Proteome of Megasphaera elsdenii DSM 20460 grown alone on fructose (1 to 462 of 925)

Megasphaera elsdenii is a rumen bacterium of the Negativicutes, a group of Firmicutes that carry an outer membrane. It is known for fermenting lactate and sugars to short-chain fatty acids. It was grown anaerobically as a single strain in YCFA medium with fructose, and whole-cell protein from the pellet was measured by gel-based label-free mass spectrometry.

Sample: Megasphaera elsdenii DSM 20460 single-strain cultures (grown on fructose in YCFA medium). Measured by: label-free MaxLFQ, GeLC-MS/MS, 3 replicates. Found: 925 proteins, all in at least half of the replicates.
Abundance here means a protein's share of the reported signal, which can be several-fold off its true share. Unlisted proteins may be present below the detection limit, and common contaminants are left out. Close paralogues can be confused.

Gene or accession,Name,Share (%),Found in
AVO75011.1,outer membrane insertion signal,9.7,3/3
AVO74418.1,elongation factor Tu,4.6,3/3
AVO74968.1,"acyl-CoA dehydrogenase, short-chain specific",3.6,3/3
AVO74656.1,acetyl-CoA C-acetyltransferase,3.3,3/3
AVO73558.1,PLP-dependent aminotransferase family protein,2.4,3/3
AVO75295.1,HU family DNA-binding protein,2.2,3/3
AVO74033.1,regulator,2.1,3/3
AVO74657.1,acetyl-CoA C-acetyltransferase,1.9,3/3
AVO74512.1,triose-phosphate isomerase,1.7,3/3
AVO74180.1,HPr family phosphocarrier protein,1.5,3/3
AVO74511.1,phosphoglycerate kinase,1.4,3/3
AVO74243.1,dinitrogenase iron-molybdenum cofactor biosynthesis protein,1.3,3/3
AVO74508.1,type I glyceraldehyde-3-phosphate dehydrogenase,1.2,3/3
AVO74970.1,electron transfer flavoprotein subunit alpha/FixB family protein,1.2,3/3
AVO73736.1,LL-diaminopimelate aminotransferase,1,3/3
AVO73524.1,3-hydroxybutyryl-CoA dehydrogenase,0.99,3/3
AVO74244.1,glutaredoxin,0.98,3/3
etfB,Electron transfer flavoprotein subunit beta,0.96,3/3
AVO73523.1,crotonase,0.95,3/3
AVO73690.1,co-chaperone GroES,0.95,3/3
AVO74075.1,50S ribosomal protein L10,0.89,3/3
AVO75285.1,ribosome recycling factor,0.76,3/3
AVO74125.1,desulfoferrodoxin,0.75,3/3
AVO74836.1,S-layer homology domain-containing protein,0.72,3/3
AVO74408.1,NADP-specific glutamate dehydrogenase,0.7,3/3
AVO73689.1,chaperonin GroEL,0.67,3/3
WP_014015309.1,acetyl-CoA hydrolase/transferase family protein,0.64,3/3
AVO73761.1,beta-ketoacyl-[acyl-carrier-protein] synthase II,0.64,3/3
AVO74144.1,flagellar motor protein MotB,0.62,3/3
AVO74635.1,elongation factor P,0.62,3/3
AVO74305.1,FAD-dependent oxidoreductase,0.61,3/3
AVO73494.1,50S ribosomal protein L21,0.58,3/3
AVO74018.1,4-hydroxybutyryl-CoA dehydratase,0.57,3/3
AVO74792.1,cell division protein FtsZ,0.56,3/3
AVO74074.1,50S ribosomal protein L7/L12,0.55,3/3
AVO73883.1,UDP-glucose 4-epimerase GalE,0.53,3/3
AVO75044.1,acetate kinase,0.52,3/3
AVO73520.1,nucleotide exchange factor GrpE,0.5,3/3
AVO74962.1,SufS family cysteine desulfurase,0.49,3/3
AVO74130.1,cobalt chelatase,0.49,3/3
AVO73804.1,hypothetical protein C6362_01915,0.48,3/3
AVO74537.1,dihydroxyacetone kinase subunit DhaK,0.47,3/3
AVO74678.1,YebC/PmpR family DNA-binding transcriptional regulator,0.47,3/3
AVO74582.1,bifunctional 4-hydroxy-3-methylbut-2-enyl diphosphate reductase/30S ribosomal protein S1,0.44,3/3
AVO73819.1,BREX-3 system P-loop-containing protein BrxF,0.42,3/3
AVO74387.1,elongation factor Tu,0.41,3/3
AVO73960.1,shikimate dehydrogenase,0.41,3/3
AVO75013.1,ribosome-associated translation inhibitor RaiA,0.39,3/3
AVO74884.1,FAD-binding oxidoreductase,0.39,3/3
AVO73850.1,universal stress protein,0.37,3/3
AVO74403.1,iron hydrogenase,0.36,3/3
AVO74436.1,30S ribosomal protein S8,0.36,3/3
AVO73685.1,RidA family protein,0.36,3/3
AVO74322.1,phosphate acetyltransferase,0.35,3/3
AVO74805.1,trigger factor,0.34,3/3
AVO74963.1,SUF system NifU family Fe-S cluster assembly protein,0.33,3/3
AVO74222.1,molecular chaperone Hsp90,0.33,3/3
AVO74340.1,thioredoxin,0.32,3/3
AVO74047.1,hypothetical protein C6362_03280,0.31,3/3
AVO74036.1,ATP-binding protein,0.31,3/3
AVO74248.1,branched-chain amino acid aminotransferase,0.31,3/3
AVO75227.1,flavodoxin family protein,0.31,3/3
AVO74049.1,hypothetical protein C6362_03290,0.29,3/3
AVO74443.1,adenylate kinase,0.29,3/3
AVO75468.1,DUF541 domain-containing protein,0.28,3/3
AVO75282.1,30S ribosomal protein S2,0.27,3/3
AVO73554.1,cold shock domain-containing protein,0.27,3/3
AVO75102.1,electron transfer flavoprotein beta subunit/FixA family protein,0.27,3/3
AVO73852.1,polyamine aminopropyltransferase,0.27,3/3
AVO75334.1,"6,7-dimethyl-8-ribityllumazine synthase",0.26,3/3
AVO73846.1,FprA family A-type flavoprotein,0.25,3/3
AVO75486.1,type I 3-dehydroquinate dehydratase,0.25,3/3
AVO75195.1,F0F1 ATP synthase subunit beta,0.24,3/3
AVO73717.1,IMP dehydrogenase,0.23,3/3
AVO73923.1,rubrerythrin family protein,0.23,3/3
AVO74290.1,hydroxylamine reductase,0.23,3/3
AVO74439.1,30S ribosomal protein S5,0.21,3/3
AVO75038.1,hypothetical protein C6362_08905,0.21,3/3
AVO73514.1,histidine triad nucleotide-binding protein,0.21,3/3
AVO74076.1,50S ribosomal protein L1,0.21,3/3
AVO74380.1,hypothetical protein C6362_05210,0.21,3/3
AVO74976.1,signal recognition particle-docking protein FtsY,0.2,3/3
AVO74664.1,pyridoxal phosphate-dependent aminotransferase,0.2,3/3
AVO74899.1,lactoylglutathione lyase,0.2,3/3
AVO75299.1,hypothetical protein C6362_10285,0.2,3/3
AVO75283.1,translation elongation factor Ts,0.19,3/3
WP_014015631.1,iron-containing alcohol dehydrogenase family protein,0.19,3/3
AVO74197.1,hypothetical protein C6362_04165,0.19,3/3
AVO73519.1,molecular chaperone DnaK,0.19,3/3
AVO74054.1,HAD family phosphatase,0.18,3/3
AVO74620.1,pyruvate:ferredoxin (flavodoxin) oxidoreductase,0.18,3/3
AVO75048.1,pyruvate:ferredoxin (flavodoxin) oxidoreductase,0.18,3/3
AVO73486.1,hypothetical protein C6362_00120,0.18,3/3
AVO74959.1,Fe-S cluster assembly ATPase SufC,0.18,3/3
AVO74489.1,dihydroorotase,0.18,3/3
AVO74509.1,"2,3-bisphosphoglycerate-independent phosphoglycerate mutase",0.17,3/3
AVO74242.1,hypothetical protein C6362_04400,0.17,3/3
AVO74837.1,S-layer homology domain-containing protein,0.17,3/3
AVO74171.1,protein jag,0.17,3/3
AVO74232.1,30S ribosomal protein S6,0.16,3/3
AVO74251.1,hypothetical protein C6362_04445,0.16,3/3
AVO74379.1,bifunctional hydroxymethylpyrimidine kinase/phosphomethylpyrimidine kinase,0.16,3/3
AVO74754.1,thioesterase,0.16,3/3
AVO75202.1,manganese-dependent inorganic pyrophosphatase,0.16,3/3
AVO75103.1,electron transfer flavoprotein subunit alpha/FixB family protein,0.15,3/3
AVO74307.1,MBL fold metallo-hydrolase,0.15,3/3
AVO74441.1,50S ribosomal protein L15,0.15,3/3
AVO73763.1,acyl carrier protein,0.15,3/3
AVO73765.1,[acyl-carrier-protein] S-malonyltransferase,0.15,3/3
AVO74450.1,DNA-directed RNA polymerase subunit alpha,0.15,3/3
AVO73943.1,pyruvate:ferredoxin (flavodoxin) oxidoreductase,0.14,3/3
AVO73965.1,3-deoxy-7-phosphoheptulonate synthase,0.14,3/3
AVO74058.1,hexokinase,0.14,3/3
AVO73710.1,nitroreductase family protein,0.14,3/3
AVO74816.1,DUF1292 domain-containing protein,0.14,3/3
AVO75437.1,IMP cyclohydrolase,0.14,3/3
AVO74941.1,glycerophosphodiester phosphodiesterase,0.14,3/3
AVO73867.1,basic amino acid ABC transporter substrate-binding protein,0.13,3/3
WP_014015347.1,S-layer homology domain-containing protein,0.13,3/3
AVO74587.1,,0.13,3/3
AVO74291.1,peptidylprolyl isomerase,0.13,3/3
AVO74149.1,hypothetical protein C6362_03915,0.13,3/3
AVO74077.1,50S ribosomal protein L11,0.13,3/3
AVO74069.1,pyridoxamine kinase,0.13,3/3
AVO74300.1,lactate utilization protein C,0.13,3/3
AVO75186.1,UDP-N-acetylglucosamine 2-epimerase (non-hydrolyzing),0.12,3/3
WP_014015659.1,NADH:flavin oxidoreductase,0.12,3/3
AVO73949.1,ribose-phosphate pyrophosphokinase,0.12,3/3
AVO74046.1,GGGtGRT protein,0.12,3/3
AVO74806.1,"ATP-dependent Clp endopeptidase, proteolytic subunit ClpP",0.12,3/3
AVO75265.1,FAA hydrolase family protein,0.12,3/3
AVO75593.1,glycerol kinase,0.12,3/3
AVO75351.1,peptidase M48,0.12,3/3
AVO75479.1,threonine synthase,0.11,3/3
AVO74638.1,transcription antitermination factor NusB,0.11,3/3
WP_014016113.1,HAD family hydrolase,0.11,3/3
AVO75284.1,UMP kinase,0.11,3/3
AVO74211.1,hydroxyacid dehydrogenase,0.11,3/3
WP_014017159.1,aminotransferase class I/II-fold pyridoxal phosphate-dependent enzyme,0.11,3/3
AVO74434.1,50S ribosomal protein L5,0.11,3/3
AVO74484.1,orotidine-5'-phosphate decarboxylase,0.11,3/3
AVO74298.1,cysteine synthase A,0.11,3/3
AVO73735.1,flavodoxin,0.11,3/3
AVO74668.1,phosphoribosylaminoimidazolecarboxamide formyltransferase,0.11,3/3
AVO75469.1,phosphoribosylaminoimidazolesuccinocarboxamide synthase,0.11,3/3
AVO74438.1,50S ribosomal protein L18,0.1,3/3
AVO74004.1,thiamine phosphate synthase,0.1,3/3
AVO75199.1,hypothetical protein C6362_09745,0.1,3/3
AVO75324.1,peptide deformylase,0.1,3/3
AVO74768.1,DNA-binding response regulator,0.1,3/3
AVO74564.1,toxic anion resistance protein,0.1,3/3
WP_014015875.1,outer membrane protein assembly factor,0.1,3/3
AVO73590.1,cysteine--tRNA ligase,0.099,3/3
WP_014016681.1,amidohydrolase,0.099,3/3
AVO73578.1,homocysteine S-methyltransferase,0.099,3/3
AVO74175.1,D-alanyl-D-alanine carboxypeptidase,0.099,3/3
AVO74674.1,16S rRNA processing protein RimM,0.099,3/3
AVO74417.1,elongation factor G,0.098,3/3
AVO74955.1,hypothetical protein C6362_08460,0.097,3/3
AVO75436.1,phosphoribosylamine--glycine ligase,0.097,3/3
AVO73959.1,shikimate kinase,0.093,3/3
AVO74538.1,dihydroxyacetone kinase subunit L,0.092,3/3
AVO75615.1,"UDP-N-acetylmuramoyl-L-alanyl-D-glutamate--2,6-diaminopimelate ligase",0.092,3/3
AVO74289.1,hypothetical protein C6362_04670,0.092,3/3
AVO75600.1,capsule assembly Wzi family protein,0.09,3/3
AVO74554.1,TolC family protein,0.09,3/3
AVO74422.1,50S ribosomal protein L3,0.09,3/3
AVO75387.1,cyclase family protein,0.089,3/3
AVO73684.1,CBS domain-containing protein,0.089,3/3
AVO74911.1,uracil phosphoribosyltransferase,0.089,3/3
AVO73877.1,YggS family pyridoxal phosphate-dependent enzyme,0.089,3/3
AVO73854.1,universal stress protein,0.089,3/3
AVO74866.1,tRNA preQ1(34) S-adenosylmethionine ribosyltransferase-isomerase QueA,0.088,3/3
AVO74306.1,ferredoxin family protein,0.088,3/3
AVO73962.1,3-phosphoshikimate 1-carboxyvinyltransferase,0.087,3/3
AVO74101.1,butyryl-CoA:acetate CoA-transferase,0.086,3/3
AVO74910.1,ribose 5-phosphate isomerase B,0.086,3/3
AVO74088.1,4-hydroxybutyrate CoA-transferase,0.085,3/3
AVO73865.1,basic amino acid ABC transporter substrate-binding protein,0.085,3/3
AVO74431.1,30S ribosomal protein S17,0.082,3/3
AVO74421.1,30S ribosomal protein S10,0.082,3/3
AVO74604.1,amino acid-binding protein,0.082,3/3
AVO74142.1,YbaB/EbfC family nucleoid-associated protein,0.081,3/3
AVO74432.1,50S ribosomal protein L14,0.081,3/3
AVO74961.1,SufD family Fe-S cluster assembly protein,0.081,3/3
AVO74444.1,type I methionyl aminopeptidase,0.08,3/3
AVO74516.1,PTS sugar transporter subunit IIA,0.079,3/3
AVO73835.1,Lrp/AsnC family transcriptional regulator,0.078,3/3
AVO74625.1,30S ribosomal protein S4,0.078,3/3
AVO74485.1,orotate phosphoribosyltransferase,0.077,3/3
WP_014016597.1,NADH:flavin oxidoreductase,0.077,3/3
AVO73933.1,cupin domain-containing protein,0.076,3/3
AVO74296.1,NAD(P)/FAD-dependent oxidoreductase,0.076,3/3
AVO73961.1,chorismate synthase,0.075,3/3
AVO74917.1,30S ribosomal protein S9,0.075,3/3
AVO74078.1,transcription termination/antitermination protein NusG,0.075,3/3
AVO74012.1,iron-containing alcohol dehydrogenase,0.074,3/3
AVO74874.1,diaminopimelate decarboxylase,0.073,3/3
AVO74558.1,DNA-binding protein,0.073,3/3
AVO75552.1,N-acetylmuramoyl-L-alanine amidase,0.073,3/3
AVO74411.1,tyrosine--tRNA ligase,0.073,3/3
AVO74423.1,50S ribosomal protein L4,0.071,3/3
AVO74384.1,50S ribosomal protein L9,0.071,3/3
AVO74451.1,50S ribosomal protein L17,0.071,3/3
AVO73822.1,transcription elongation factor GreA,0.071,3/3
AVO74230.1,xanthine phosphoribosyltransferase,0.071,3/3
AVO73789.1,argininosuccinate synthase,0.07,3/3
AVO73791.1,flavodoxin,0.07,3/3
AVO74885.1,nickel-dependent lactate racemase,0.07,3/3
AVO74160.1,hypothetical protein C6362_03970,0.07,3/3
WP_014016167.1,alpha/beta fold hydrolase,0.069,3/3
AVO75100.1,PhzF family phenazine biosynthesis protein,0.069,3/3
AVO74580.1,(d)CMP kinase,0.069,3/3
AVO75489.1,Asp-tRNA(Asn)/Glu-tRNA(Gln) amidotransferase subunit GatC,0.068,3/3
AVO73826.1,hypoxanthine phosphoribosyltransferase,0.067,3/3
AVO75348.1,adenosylhomocysteinase,0.067,3/3
AVO74295.1,FAD/NAD(P)-binding oxidoreductase,0.067,3/3
AVO73518.1,molecular chaperone DnaJ,0.067,3/3
AVO73805.1,NADH peroxidase,0.067,3/3
AVO74297.1,DUF1667 domain-containing protein,0.066,3/3
AVO74131.1,ferritin,0.066,3/3
AVO75067.1,phosphopentomutase,0.066,3/3
AVO75193.1,F0F1 ATP synthase subunit alpha,0.066,3/3
AVO73567.1,transcription termination/antitermination protein NusA,0.065,3/3
AVO74953.1,DUF3298 domain-containing protein,0.065,3/3
AVO74522.1,Rrf2 family transcriptional regulator,0.065,3/3
AVO75232.1,dihydroorotate dehydrogenase electron transfer subunit,0.065,3/3
AVO74055.1,alpha-glucosidase,0.065,3/3
AVO73884.1,glucose-6-phosphate isomerase,0.064,3/3
AVO74178.1,1-phosphofructokinase,0.064,3/3
AVO74926.1,NAD-dependent protein deacylase,0.064,3/3
AVO75485.1,glutamine--tRNA ligase/YqeY domain fusion protein,0.064,3/3
AVO73591.1,glutamate--tRNA ligase,0.063,3/3
AVO74201.1,adenylosuccinate synthase,0.063,3/3
AVO75328.1,Stp1/IreP family PP2C-type Ser/Thr phosphatase,0.063,3/3
CCC74295.1,peptide chain release factor 2,0.063,3/3
AVO74428.1,30S ribosomal protein S3,0.063,3/3
AVO74416.1,30S ribosomal protein S7,0.063,3/3
AVO75010.1,protein tyrosine phosphatase,0.061,3/3
AVO73769.1,hypothetical protein C6362_01725,0.06,3/3
AVO75233.1,dihydroorotate dehydrogenase,0.06,3/3
AVO74601.1,DNA-binding response regulator,0.06,2/3
AVO75063.1,30S ribosomal protein S15,0.059,3/3
AVO75184.1,PFL family protein,0.059,3/3
AVO74672.1,30S ribosomal protein S16,0.057,3/3
AVO74002.1,thiazole synthase,0.057,3/3
AVO74156.1,NAD-dependent isocitrate dehydrogenase,0.056,3/3
AVO74430.1,50S ribosomal protein L29,0.056,3/3
AVO74187.1,pantoate--beta-alanine ligase,0.056,3/3
AVO74181.1,phosphoenolpyruvate--protein phosphotransferase,0.055,3/3
AVO74158.1,acetolactate decarboxylase,0.054,3/3
AVO73481.1,flavodoxin family protein,0.054,3/3
AVO75331.1,ribulose-phosphate 3-epimerase,0.053,3/3
AVO74448.1,30S ribosomal protein S13,0.053,3/3
AVO74883.1,lactate permease,0.052,2/3
AVO74623.1,N-acetyltransferase,0.052,3/3
AVO75441.1,5-(carboxyamino)imidazole ribonucleotide mutase,0.052,3/3
CCC73497.1,threonine ammonia-lyase,0.051,3/3
AVO75053.1,MBL fold metallo-hydrolase,0.051,3/3
AVO75200.1,50S ribosomal protein L19,0.051,3/3
AVO75319.1,DNA-directed RNA polymerase subunit omega,0.051,3/3
AVO74986.1,rRNA maturation RNase YbeY,0.05,3/3
AVO73491.1,hypothetical protein C6362_00145,0.05,3/3
CCC73906.1,putative uncharacterized protein,0.05,3/3
AVO73757.1,acyl-CoA dehydrogenase,0.05,3/3
CCC72292.1,oxidoreductase,0.05,3/3
CCC74056.1,phosphoglucomutase/phosphomannomutase family protein,0.049,3/3
AVO74427.1,50S ribosomal protein L22,0.049,3/3
AVO73840.1,RnfABCDGE type electron transport complex subunit G,0.049,3/3
AVO73963.1,3-dehydroquinate synthase,0.049,3/3
AVO74999.1,thiamine phosphate synthase,0.048,3/3
AVO73503.1,tetratricopeptide repeat protein,0.048,3/3
AVO75220.1,amino acid ABC transporter ATP-binding protein,0.048,3/3
AVO74031.1,serine dehydratase subunit alpha family protein,0.047,3/3
AVO74761.1,hypothetical protein C6362_07375,0.046,3/3
AVO74573.1,recombinase RecA,0.046,3/3
AVO74287.1,pyruvate kinase,0.046,3/3
AVO74646.1,arginine repressor,0.045,3/3
AVO74939.1,aldehyde dehydrogenase family protein,0.045,3/3
AVO75439.1,phosphoribosylformylglycinamidine cyclo-ligase,0.045,3/3
AVO73946.1,desulfoferrodoxin,0.044,3/3
AVO73986.1,hypothetical protein C6362_02950,0.044,3/3
AVO73779.1,3-deoxy-manno-octulosonate cytidylyltransferase,0.044,3/3
AVO75476.1,oxidoreductase,0.044,3/3
WP_014016182.1,iron-containing alcohol dehydrogenase,0.044,3/3
AVO75197.1,glycine--tRNA ligase subunit alpha,0.043,3/3
AVO74547.1,UDP-N-acetylglucosamine 1-carboxyvinyltransferase,0.043,3/3
AVO74415.1,30S ribosomal protein S12,0.043,3/3
AVO73842.1,electron transport complex subunit RsxC,0.043,3/3
AVO74545.1,serine--tRNA ligase,0.042,3/3
AVO73547.1,tetratricopeptide repeat protein,0.042,3/3
AVO73817.1,hypothetical protein C6362_01985,0.042,3/3
AVO74437.1,50S ribosomal protein L6,0.042,3/3
AVO75325.1,methionyl-tRNA formyltransferase,0.041,3/3
AVO73821.1,lysine--tRNA ligase,0.041,3/3
AVO74433.1,50S ribosomal protein L24,0.041,3/3
AVO74971.1,threonine--tRNA ligase,0.041,3/3
AVO74918.1,alcohol dehydrogenase,0.041,3/3
AVO75467.1,phosphomethylpyrimidine synthase ThiC,0.04,3/3
AVO75192.1,ATP synthase F1 subunit delta,0.04,3/3
AVO75257.1,hypothetical protein C6362_10060,0.04,3/3
CCC72305.1,ostA-like protein,0.04,3/3
AVO73944.1,hypothetical protein C6362_02715,0.04,3/3
AVO75066.1,NUDIX hydrolase,0.04,3/3
AVO73495.1,hydrogenase,0.04,3/3
AVO74542.1,3-phosphoserine/phosphohydroxythreonine transaminase,0.04,3/3
WP_014016428.1,aminotransferase class I/II-fold pyridoxal phosphate-dependent enzyme,0.039,3/3
AVO73480.1,translational GTPase TypA,0.039,3/3
AVO74150.1,hydrolase,0.038,3/3
AVO73957.1,type I 3-dehydroquinate dehydratase,0.038,3/3
AVO74301.1,(Fe-S)-binding protein,0.038,3/3
CCC72309.1,putative arabinose 5-phosphate isomerase,0.038,3/3
AVO75030.1,ribosome silencing factor,0.038,3/3
AVO75241.1,RNA polymerase sigma factor RpoD,0.038,3/3
AVO74377.1,diguanylate cyclase,0.038,3/3
AVO75236.1,aminopeptidase,0.038,3/3
AVO74120.1,nitrogen fixation protein NifH,0.037,3/3
AVO73916.1,histidinol dehydrogenase,0.037,3/3
AVO73568.1,ribosome maturation factor RimP,0.037,3/3
AVO73661.1,flavin reductase family protein,0.037,3/3
AVO75211.1,"dTDP-4-dehydrorhamnose 3,5-epimerase",0.037,3/3
AVO73483.1,UDP-N-acetylmuramate dehydrogenase,0.036,3/3
AVO73571.1,dephospho-CoA kinase,0.036,3/3
AVO73793.1,nickel-dependent lactate racemase,0.036,3/3
AVO75178.1,GatB/YqeY domain-containing protein,0.035,3/3
AVO73875.1,RNA-binding protein,0.035,3/3
AVO74907.1,peptide chain release factor 1,0.035,3/3
AVO75031.1,RNA-binding protein,0.034,3/3
WP_014015942.1,methyltransferase domain-containing protein,0.034,3/3
AVO73876.1,cell division protein SepF,0.034,3/3
AVO74787.1,UDP-N-acetylmuramoyl-L-alanine--D-glutamate ligase,0.033,3/3
AVO75024.1,ribosome assembly RNA-binding protein YhbY,0.033,3/3
AVO74457.1,polysaccharide export protein,0.033,3/3
AVO74785.1,UDP-N-acetylmuramoyl-tripeptide--D-alanyl-D-alanine ligase,0.033,3/3
AVO73971.1,"L-serine ammonia-lyase, iron-sulfur-dependent, subunit beta",0.033,3/3
AVO73525.1,carbohydrate kinase,0.033,3/3
AVO74456.1,protein tyrosine phosphatase,0.033,3/3
AVO74825.1,tryptophan--tRNA ligase,0.033,3/3
AVO74435.1,30S ribosomal protein S14,0.032,3/3
AVO73925.1,D-alanyl-D-alanine carboxypeptidase,0.032,3/3
AVO74965.1,hypothetical protein C6362_08510,0.032,3/3
AVO74960.1,Fe-S cluster assembly protein SufB,0.032,3/3
AVO74650.1,4-hydroxy-tetrahydrodipicolinate synthase,0.032,3/3
AVO75253.1,formate--tetrahydrofolate ligase,0.031,3/3
AVO74747.1,hypothetical protein C6362_07295,0.031,3/3
AVO75291.1,flavodoxin-dependent (E)-4-hydroxy-3-methylbut-2-enyl-diphosphate synthase,0.031,3/3
AVO74424.1,50S ribosomal protein L23,0.031,3/3
AVO74007.1,lactate utilization protein,0.031,3/3
AVO74815.1,Holliday junction resolvase RuvX,0.031,3/3
AVO75026.1,glutamate-5-semialdehyde dehydrogenase,0.031,3/3
AVO74755.1,hypothetical protein C6362_07345,0.031,3/3
AVO74901.1,anaerobic ribonucleoside-triphosphate reductase,0.031,2/3
AVO74368.1,hypothetical protein C6362_05135,0.031,3/3
AVO73778.1,3-deoxy-8-phosphooctulonate synthase,0.03,3/3
AVO74566.1,transketolase,0.03,3/3
AVO75317.1,YicC family protein,0.03,3/3
AVO73492.1,50S ribosomal protein L27,0.03,3/3
AVO74412.1,DNA-directed RNA polymerase subunit beta,0.03,3/3
AVO74111.1,nitrogen fixation protein NifH,0.03,3/3
AVO75322.1,methionine adenosyltransferase,0.029,3/3
AVO75320.1,bifunctional phosphopantothenoylcysteine decarboxylase/phosphopantothenate--cysteine ligase CoaBC,0.029,3/3
AVO73764.1,3-oxoacyl-[acyl-carrier-protein] reductase,0.029,3/3
AVO74089.1,elongation factor G,0.029,3/3
AVO75064.1,polyribonucleotide nucleotidyltransferase,0.029,3/3
WP_014015502.1,NADH:flavin oxidoreductase,0.029,3/3
AVO75250.1,Cof-type HAD-IIB family hydrolase,0.029,3/3
AVO73932.1,nickel-dependent lactate racemase,0.029,3/3
AVO75530.1,ATP-dependent protease ATPase subunit HslU,0.029,3/3
AVO75062.1,dihydrolipoamide dehydrogenase,0.029,3/3
AVO74226.1,beta-Ala-His dipeptidase,0.029,3/3
AVO73709.1,pyruvate carboxylase,0.029,3/3
AVO75000.1,aspartate kinase,0.029,3/3
AVO75531.1,ATP-dependent protease subunit HslV,0.029,3/3
AVO74539.1,PTS-dependent dihydroxyacetone kinase phosphotransferase subunit DhaM,0.029,3/3
AVO74599.1,redox-sensing transcriptional repressor Rex,0.028,3/3
AVO73995.1,dihydropteroate synthase,0.028,3/3
AVO73513.1,YraN family protein,0.028,2/3
AVO73844.1,CTP synthase,0.028,3/3
AVO74488.1,aspartate carbamoyltransferase catalytic subunit,0.028,3/3
AVO75438.1,phosphoribosylglycinamide formyltransferase,0.028,3/3
AVO75292.1,proline--tRNA ligase,0.028,3/3
AVO74446.1,translation initiation factor IF-1,0.028,3/3
AVO73926.1,hypothetical protein C6362_02595,0.027,3/3
AVO74202.1,hypothetical protein C6362_04190,0.027,3/3
AVO73927.1,Appr-1-p processing protein,0.027,3/3
AVO74586.1,pantetheine-phosphate adenylyltransferase,0.027,3/3
AVO74429.1,50S ribosomal protein L16,0.027,3/3
AVO74802.1,acyl-CoA dehydrogenase,0.027,3/3
AVO75421.1,cupin domain-containing protein,0.027,3/3
AVO73911.1,imidazole glycerol phosphate synthase subunit HisF,0.027,3/3
AVO74921.1,NADH-flavin reductase,0.027,3/3
CCC74192.1,glucose-1-phosphate adenylyltransferase,0.027,3/3
AVO74490.1,carbamoyl-phosphate synthase small subunit,0.026,3/3
AVO74981.1,efflux RND transporter periplasmic adaptor subunit,0.026,3/3
AVO74126.1,acyl-CoA dehydrogenase,0.026,3/3
CCC72812.1,predicted: kinesin-like protein KIF15-like,0.026,3/3
CCC72720.1,putative aminotransferase,0.026,3/3
AVO74127.1,crotonase,0.026,3/3
AVO75488.1,Asp-tRNA(Asn)/Glu-tRNA(Gln) amidotransferase subunit GatA,0.026,3/3
AVO74648.1,4-hydroxy-tetrahydrodipicolinate reductase,0.026,3/3
AVO74814.1,IreB family regulatory phosphoprotein,0.025,3/3
AVO74449.1,30S ribosomal protein S11,0.025,3/3
AVO73913.1,imidazole glycerol phosphate synthase subunit HisH,0.025,3/3
AVO74595.1,homoserine kinase,0.025,3/3
AVO73697.1,hypothetical protein C6362_01300,0.025,3/3
AVO74940.1,NADP-dependent malic enzyme,0.025,3/3
AVO75287.1,isoprenyl transferase,0.025,2/3
AVO75210.1,dTDP-4-dehydrorhamnose reductase,0.025,3/3
CCC72413.1,putative septum site-determining protein divIVA,0.025,3/3
AVO75065.1,deoxyuridine 5'-triphosphate nucleotidohydrolase,0.025,3/3
AVO74660.1,translation initiation factor IF-3,0.025,3/3
AVO75039.1,molecular chaperone HtpG,0.025,3/3
AVO73868.1,hypothetical protein C6362_02285,0.025,3/3
AVO74671.1,signal recognition particle protein,0.024,3/3
AVO74916.1,50S ribosomal protein L13,0.024,3/3
AVO74651.1,hypothetical protein C6362_06760,0.024,3/3
AVO73917.1,ATP phosphoribosyltransferase,0.024,3/3
AVO73670.1,L-lactate dehydrogenase,0.024,3/3
AVO74927.1,HD domain-containing protein,0.024,3/3
WP_014015686.1,HAD family hydrolase,0.024,3/3
AVO74871.1,sulfurtransferase-like selenium metabolism protein YedF,0.024,3/3
AVO74056.1,protein-N(pi)-phosphohistidine--sugar phosphotransferase,0.024,3/3
AVO74902.1,anaerobic ribonucleoside-triphosphate reductase activating protein,0.024,3/3
AVO73803.1,hypothetical protein C6362_01910,0.024,3/3
AVO75023.1,,0.024,3/3
AVO75218.1,6-phosphofructokinase,0.023,3/3
AVO73832.1,"bifunctional 3,4-dihydroxy-2-butanone-4-phosphate synthase/GTP cyclohydrolase II",0.023,3/3
CCC74276.1,radical SAM domain protein,0.023,3/3
AVO75182.1,alpha-D-glucose phosphate-specific phosphoglucomutase,0.023,3/3
AVO73945.1,glutathione peroxidase,0.023,3/3
AVO74526.1,phosphoglucosamine mutase,0.023,3/3
AVO75378.1,transcriptional repressor LexA,0.023,3/3
AVO74749.1,hypothetical protein C6362_07305,0.023,3/3
AVO74426.1,30S ribosomal protein S19,0.023,3/3
AVO75094.1,ATP-dependent chaperone ClpB,0.023,3/3
AVO75386.1,pyridoxamine 5-phosphate oxidase,0.023,3/3
AVO74061.1,methionine--tRNA ligase,0.023,3/3
AVO75194.1,ATP synthase F1 subunit gamma,0.023,3/3
AVO75487.1,Asp-tRNA(Asn)/Glu-tRNA(Gln) amidotransferase subunit GatB,0.023,3/3
AVO74068.1,NUDIX hydrolase,0.022,3/3
AVO75183.1,ACT domain-containing protein,0.022,3/3
AVO74790.1,D-alanine--D-alanine ligase,0.022,3/3
AVO74233.1,single-stranded DNA-binding protein,0.022,3/3
AVO74900.1,tRNA threonylcarbamoyladenosine dehydratase,0.022,3/3
AVO75055.1,transcriptional repressor,0.022,3/3
AVO75177.1,30S ribosomal protein S21,0.022,3/3
AVO73563.1,30S ribosome-binding factor RbfA,0.022,3/3
AVO74086.1,phosphopyruvate hydratase,0.022,3/3
WP_014015345.1,AAA family ATPase,0.022,3/3
AVO74091.1,aminopeptidase,0.021,3/3
AVO74327.1,DNA-binding response regulator,0.021,2/3
AVO75221.1,"glutamate-1-semialdehyde-2,1-aminomutase",0.021,3/3
AVO73487.1,metal-dependent hydrolase,0.021,3/3
AVO75305.1,XTP/dITP diphosphatase,0.021,3/3
AVO75191.1,ATP synthase F0 subunit B,0.021,3/3
AVO73887.1,amino acid ABC transporter substrate-binding protein,0.021,3/3
AVO73602.1,type III-A CRISPR-associated RAMP protein Csm3,0.021,3/3
AVO73845.1,arginine--tRNA ligase,0.021,3/3
AVO75021.1,peptidase M23,0.021,3/3
AVO73737.1,redox-regulated ATPase YchF,0.021,3/3
AVO74338.1,adenylosuccinate lyase,0.021,3/3
AVO73671.1,class I SAM-dependent methyltransferase,0.021,3/3

An outer membrane protein is the most abundant entry, which fits this species' diderm envelope. The butyryl-CoA pathway is well represented: acetyl-CoA acetyltransferases, 3-hydroxybutyryl-CoA dehydrogenase, crotonase, short-chain acyl-CoA dehydrogenase and both electron transfer flavoprotein subunits. Glycolytic enzymes and chaperonins also rank high.